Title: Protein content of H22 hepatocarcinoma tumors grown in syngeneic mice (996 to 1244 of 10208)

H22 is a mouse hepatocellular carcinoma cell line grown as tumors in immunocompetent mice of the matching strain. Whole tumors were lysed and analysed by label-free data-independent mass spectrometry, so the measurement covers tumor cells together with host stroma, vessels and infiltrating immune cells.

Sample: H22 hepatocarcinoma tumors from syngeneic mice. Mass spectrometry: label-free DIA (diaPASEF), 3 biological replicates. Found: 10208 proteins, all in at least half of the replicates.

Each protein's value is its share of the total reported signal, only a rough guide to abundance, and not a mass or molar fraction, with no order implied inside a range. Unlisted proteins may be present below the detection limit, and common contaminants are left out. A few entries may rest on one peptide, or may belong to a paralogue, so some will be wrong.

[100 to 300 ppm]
- Acaa1b, 3-ketoacyl-CoA thiolase B, peroxisomal
- Acat2, Acetyl-CoA acetyltransferase, cytosolic
- Aco1, Cytoplasmic aconitate hydratase
- Acsl4, Long-chain-fatty-acid--CoA ligase 4
- Acta1, Actin, alpha skeletal muscle
- Actbl2, Beta-actin-like protein 2
- Actg1, Actin, cytoplasmic 2
- Actn3, Alpha-actinin-3
- Adh5, Alcohol dehydrogenase class-3
- Adpgk, ADP-dependent glucokinase
- Akr1a1, Aldo-keto reductase family 1 member A1
- Aldh1a2, Retinal dehydrogenase 2
- Alg5, Dolichyl-phosphate beta-glucosyltransferase
- Alox5ap, Arachidonate 5-lipoxygenase-activating protein
- Ap1g1, AP-1 complex subunit gamma-1
- Ap2a2, AP-2 complex subunit alpha-2
- Ap2s1, AP-2 complex subunit sigma
- Apoc3, Apolipoprotein C-III
- Apool, MICOS complex subunit Mic27
- Arf4, ADP-ribosylation factor 4
- Arfgef2, Brefeldin A-inhibited guanine nucleotide-exchange protein 2
- Arl3, ADP-ribosylation factor-like protein 3
- Arl8b, ADP-ribosylation factor-like protein 8B
- Asph, Aspartyl/asparaginyl beta-hydroxylase
- Atp6v1g2, V-type proton ATPase subunit G 2
- Atxn10, Ataxin-10
- Brf2, Transcription factor IIIB 50 kDa subunit
- Bri3bp, BRI3-binding protein
- Bst2, Bone marrow stromal antigen 2
- Bzw1, eIF5-mimic protein 2
- Cap2, Adenylyl cyclase-associated protein 2
- Capn1, Calpain-1 catalytic subunit
- Caprin1, Caprin-1
- Cars1, Cysteine--tRNA ligase, cytoplasmic
- Cavin1, Caveolae-associated protein 1
- Cd177, CD177 antigen
- Cdc42, Cell division control protein 42 homolog
- Ces1d, Carboxylesterase 1D
- Cisd1, CDGSH iron-sulfur domain-containing protein 1
- Cltb, Clathrin light chain B
- Clu, Clusterin
- Cnn2, Calponin-2
- Cnpy2, Protein canopy homolog 2
- Cog6, Conserved oligomeric Golgi complex subunit 6
- Copg1, Coatomer subunit gamma-1
- Cops3, COP9 signalosome complex subunit 3
- Cops4, COP9 signalosome complex subunit 4
- Coro1b, Coronin-1B
- Cotl1, Coactosin-like protein
- Cox6c, Cytochrome c oxidase subunit 6C
- Cox7b, Cytochrome c oxidase subunit 7B, mitochondrial
- Cpne1, Copine-1
- Cpne8, Copine-8
- Crat, Carnitine O-acetyltransferase
- Crmp1, Dihydropyrimidinase-related protein 1
- Ctbp1, C-terminal-binding protein 1
- Ctps1, CTP synthase 1
- Ctsc, Dipeptidyl peptidase 1
- Ctsz, Cathepsin Z
- Dctn2, Dynactin subunit 2
- Diaph1, Protein diaphanous homolog 1
- Dnajb11, DnaJ homolog subfamily B member 11
- Dnm2, Dynamin-2
- Dpm1, Dolichol-phosphate mannosyltransferase subunit 1
- Dpp3, Dipeptidyl peptidase 3
- Dync1i2, Cytoplasmic dynein 1 intermediate chain 2
- Dynll1, Dynein light chain 1, cytoplasmic
- Eef1e1, Eukaryotic translation elongation factor 1 epsilon-1
- Eif1ax, Eukaryotic translation initiation factor 1A, X-chromosomal
- Eif2a, Eukaryotic translation initiation factor 2A
- Eif3j2, Eukaryotic translation initiation factor 3 subunit J-B
- Eif4g1, Eukaryotic translation initiation factor 4 gamma 1
- Elavl2, ELAV-like protein 2
- Eml2, Echinoderm microtubule-associated protein-like 2
- Epb41l2, Band 4.1-like protein 2
- Ethe1, Persulfide dioxygenase ETHE1, mitochondrial
- F2, Prothrombin
- Fabp3, Fatty acid-binding protein, heart
- Fam50a, Protein FAM50A
- Fbn1, Fibrillin-1
- Fcgr3, Low affinity immunoglobulin gamma Fc region receptor III
- Fetub, Fetuin-B
- Fis1, Mitochondrial fission 1 protein
- Fkbp10, Peptidyl-prolyl cis-trans isomerase FKBP10
- Fkbp3, Peptidyl-prolyl cis-trans isomerase FKBP3
- Flii, Protein flightless-1 homolog
- Galk1, Galactokinase
- Gar1, H/ACA ribonucleoprotein complex subunit 1
- Gart, Trifunctional purine biosynthetic protein adenosine-3
- Gde1, Glycerophosphodiester phosphodiesterase 1
- Glg1, Golgi apparatus protein 1
- Gnai3, Guanine nucleotide-binding protein G(i) subunit alpha-3
- Gng12, Guanine nucleotide-binding protein G(I)/G(S)/G(O) subunit gamma-12
- Gnl1, Guanine nucleotide-binding protein-like 1
- Gpd2, Glycerol-3-phosphate dehydrogenase, mitochondrial
- Gps1, COP9 signalosome complex subunit 1
- Grin3b, Glutamate receptor ionotropic, NMDA 3B
- Gsr, Glutathione reductase, mitochondrial
- H2-Ab1, H-2 class II histocompatibility antigen, A beta chain
- Hat1, Histone acetyltransferase type B catalytic subunit
- Heatr3, HEAT repeat-containing protein 3
- Hic2, Hypermethylated in cancer 2 protein
- Higd1a, HIG1 domain family member 1A, mitochondrial
- Hnrnpul2, Heterogeneous nuclear ribonucleoprotein U-like protein 2
- Hprt1, Hypoxanthine-guanine phosphoribosyltransferase
- Hsd17b4, Peroxisomal multifunctional enzyme type 2
- Hspa4l, Heat shock 70 kDa protein 4L
- Iars2, Isoleucine--tRNA ligase, mitochondrial
- Ide, Insulin-degrading enzyme
- Igkv6-17, Immunoglobulin kappa chain variable 6-17
- Itga5, Integrin alpha-5
- Itih2, Inter-alpha-trypsin inhibitor heavy chain H2
- Kit, Mast/stem cell growth factor receptor Kit
- Kyat3, Kynurenine--oxoglutarate transaminase 3
- Lamp1, Lysosome-associated membrane glycoprotein 1
- Ldlr, Low-density lipoprotein receptor
- Lpcat3, Lysophospholipid acyltransferase 5
- Lsm2, U6 snRNA-associated Sm-like protein LSm2
- Lsm6, U6 snRNA-associated Sm-like protein LSm6
- Lyar, Cell growth-regulating nucleolar protein
- M6pr, Cation-dependent mannose-6-phosphate receptor
- Mad2l1, Mitotic spindle assembly checkpoint protein MAD2A
- Magoh/Magohb, Protein mago nashi homolog
- Map4, Microtubule-associated protein 4
- Mapk3, Mitogen-activated protein kinase 3
- Matr3, Matrin-3
- Metap2, Methionine aminopeptidase 2
- Mfge8, Lactadherin
- Mob1a, MOB kinase activator 1A
- mt-Nd3, NADH-ubiquinone oxidoreductase chain 3
- Mta2, Metastasis-associated protein MTA2
- Mtx1, Metaxin-1
- Mycbp, c-Myc-binding protein
- Mydgf, Myeloid-derived growth factor
- Myg1, MYG1 exonuclease
- Myo1c, Unconventional myosin-Ic
- Nampt, Nicotinamide phosphoribosyltransferase
- Ndrg1, Protein NDRG1
- Ndufa2, NADH dehydrogenase [ubiquinone] 1 alpha subcomplex subunit 2
- Ndufa4, Cytochrome c oxidase subunit NDUFA4
- Ndufa9, NADH dehydrogenase [ubiquinone] 1 alpha subcomplex subunit 9, mitochondrial
- Ndufb5, NADH dehydrogenase [ubiquinone] 1 beta subcomplex subunit 5, mitochondrial
- Ndufb7, NADH dehydrogenase [ubiquinone] 1 beta subcomplex subunit 7
- Ndufc2, NADH dehydrogenase [ubiquinone] 1 subunit C2
- Ndufs8, NADH dehydrogenase [ubiquinone] iron-sulfur protein 8, mitochondrial
- Ndufv1, NADH dehydrogenase [ubiquinone] flavoprotein 1, mitochondrial
- Nedd4, E3 ubiquitin-protein ligase NEDD4
- Nedd4l, E3 ubiquitin-protein ligase NEDD4-like
- Nherf1, Na(+)/H(+) exchange regulatory cofactor NHE-RF1
- Nploc4, Nuclear protein localization protein 4 homolog
- Nras, GTPase NRas
- Nsdhl, Sterol-4-alpha-carboxylate 3-dehydrogenase, decarboxylating
- Nudcd2, NudC domain-containing protein 2
- Nudt21, Cleavage and polyadenylation specificity factor subunit 5
- Nudt5, ADP-sugar pyrophosphatase
- Otub1, Ubiquitin thioesterase OTUB1
- P01634, Ig kappa chain V-V region MOPC 21
- P03987, Ig gamma-3 chain C region
- Parp1, Poly [ADP-ribose] polymerase 1
- Pbdc1, Protein PBDC1
- Pccb, Propionyl-CoA carboxylase beta chain, mitochondrial
- Pfdn6, Prefoldin subunit 6
- Pfkm, ATP-dependent 6-phosphofructokinase, muscle type
- Pgm1, Phosphoglucomutase-1
- Pgm2, Phosphopentomutase
- Pgp, Glycerol-3-phosphate phosphatase
- Phlpp2, PH domain leucine-rich repeat-containing protein phosphatase 2
- Plac8, Placenta-specific gene 8 protein
- Polr2f, DNA-directed RNA polymerases I, II, and III subunit RPABC2
- Ppat, Amidophosphoribosyltransferase
- Ppp3cb, Serine/threonine-protein phosphatase 2B catalytic subunit beta isoform
- Pqbp1, Polyglutamine-binding protein 1
- Prtn3, Myeloblastin
- Psap, Prosaposin
- Psmd14, 26S proteasome non-ATPase regulatory subunit 14
- Psmd2, 26S proteasome non-ATPase regulatory subunit 2
- Psmd5, 26S proteasome non-ATPase regulatory subunit 5
- Ptbp3, Polypyrimidine tract-binding protein 3
- Ptdss2, Phosphatidylserine synthase 2
- Ptpa, Serine/threonine-protein phosphatase 2A activator
- Ptpn6, Tyrosine-protein phosphatase non-receptor type 6
- Puf60, Poly(U)-binding-splicing factor PUF60
- Rac2, Ras-related C3 botulinum toxin substrate 2
- Rad23a, UV excision repair protein RAD23 homolog A
- Rap1b, Ras-related protein Rap-1b
- Rbm39, RNA-binding protein 39
- Rcc1, Regulator of chromosome condensation
- Reep5, Receptor expression-enhancing protein 5
- Rhog, Rho-related GTP-binding protein RhoG
- Rpa1, Replication protein A 70 kDa DNA-binding subunit
- Rpl21, Large ribosomal subunit protein eL21
- Rpl29, Large ribosomal subunit protein eL29
- Rpl36a, Large ribosomal subunit protein eL42
- Rps27l, Small ribosomal subunit protein eS27-like
- S100a13, Protein S100-A13
- Sacm1l, Phosphatidylinositol-3-phosphatase SAC1
- Sdhd, Succinate dehydrogenase [ubiquinone] cytochrome b small subunit, mitochondrial
- Sec13, Protein SEC13 homolog
- Sec31a, Protein transport protein Sec31A
- Sec61a2, Protein transport protein Sec61 subunit alpha isoform 2
- Sec62, Translocation protein SEC62
- Sec63, Translocation protein SEC63 homolog
- Sepsecs, O-phosphoseryl-tRNA(Sec) selenium transferase
- Septin11, Septin-11
- Serpina6, Corticosteroid-binding globulin
- Serpinb1a, Leukocyte elastase inhibitor A
- Sf1, Splicing factor 1
- Sf3a3, Splicing factor 3A subunit 3
- Sgpl1, Sphingosine-1-phosphate lyase 1
- Sh3bgrl3, SH3 domain-binding glutamic acid-rich-like protein 3
- Slc12a2, Solute carrier family 12 member 2
- Smarca5, SWI/SNF-related matrix-associated actin-dependent regulator of chromatin subfamily A member 5
- Smc1a, Structural maintenance of chromosomes protein 1A
- Spr, Sepiapterin reductase
- Sri, Sorcin
- Stim1, Stromal interaction molecule 1
- Stom, Stomatin
- Stx7, Syntaxin-7
- Sucla2, Succinate--CoA ligase [ADP-forming] subunit beta, mitochondrial
- Tbcb, Tubulin-folding cofactor B
- Thbs1, Thrombospondin-1
- Tmed2, Transmembrane emp24 domain-containing protein 2
- Tnpo2, Transportin-2
- Tomm20, Mitochondrial import receptor subunit TOM20 homolog
- Tomm34, Mitochondrial import receptor subunit TOM34
- Tomm70, Mitochondrial import receptor subunit TOM70
- Tpr, Nucleoprotein TPR
- Tspo, Translocator protein
- Tst, Thiosulfate sulfurtransferase
- Txndc17, Thioredoxin domain-containing protein 17
- Uba2, SUMO-activating enzyme subunit 2
- Ube2k, Ubiquitin-conjugating enzyme E2 K
- Ube2l3, Ubiquitin-conjugating enzyme E2 L3
- Ubl4a, Ubiquitin-like protein 4A
- Ubr4, E3 ubiquitin-protein ligase UBR4
- Ubr5, E3 ubiquitin-protein ligase UBR5
- Uchl3, Ubiquitin carboxyl-terminal hydrolase isozyme L3
- Uqcrh, Cytochrome b-c1 complex subunit 6, mitochondrial
- Uso1, General vesicular transport factor p115
- Usp5, Ubiquitin carboxyl-terminal hydrolase 5
- Vamp3, Vesicle-associated membrane protein 3
- Vamp8, Vesicle-associated membrane protein 8
- Vav3, Guanine nucleotide exchange factor VAV3
- Vbp1, Prefoldin subunit 3
- Vkorc1, Vitamin K epoxide reductase complex subunit 1
- Vps26a, Vacuolar protein sorting-associated protein 26A
- Xpo1, Exportin-1
- Zmpste24, CAAX prenyl protease 1 homolog
- Zyx, Zyxin